## Sus scrofa Cyclin and CBS domain divalent metal cation transport mediator 4 (CNNM4)

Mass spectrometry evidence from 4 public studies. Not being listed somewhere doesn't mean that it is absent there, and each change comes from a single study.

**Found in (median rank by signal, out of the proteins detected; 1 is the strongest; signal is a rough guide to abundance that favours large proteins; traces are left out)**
• distal colon: #1200 of 3200 (1 study)
• jejunum: #1600 of 3500 (1 study)
• anterior pituitary cells: #2300 of 6400 (1 study)
• proximal colon: #1700 of 3500 (1 study)
• pancreatic ductal organoids: #3000 of 8300 (1 study)
• ileum: #2100 of 3300 (1 study)
• stomach pylorus: #2100 of 3000 (1 study)
• pancreas: #3800 of 6000 (1 study)